**Taf6l (TAF6-like RNA polymerase II, p300/CBP-associated factor (PCAF)-associated factor (Predicted)) in Rattus norvegicus**

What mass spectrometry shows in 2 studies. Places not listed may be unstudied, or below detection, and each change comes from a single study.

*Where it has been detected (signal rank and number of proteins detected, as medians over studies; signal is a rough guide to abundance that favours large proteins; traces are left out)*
- heart primordium; #3600 of 7200 (1 study)
- primitive heart tube; #4100 of 7100 (1 study)
- INS-1E cells; #5800 of 10000 (1 study)